INPP5B – phosphoinositide 5-phosphatase in Sus scrofa [A0A287BCK3]

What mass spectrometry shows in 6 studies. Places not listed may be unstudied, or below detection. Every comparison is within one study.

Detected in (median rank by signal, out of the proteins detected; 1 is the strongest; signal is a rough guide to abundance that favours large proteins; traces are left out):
  peripheral blood mononuclear cells [no. 740 of 2800 (1 study)]
  lung [no. 2300 of 6100 (1 study)]
  lung [no. 2500 of 4600 (1 study)]
  duodenum [no. 2300 of 3500 (1 study)]
  cecum [no. 2400 of 3500 (1 study)]
  pancreas [no. 3600 of 6900 (1 study)]
  pancreatic ductal organoids [no. 5200 of 8300 (1 study)]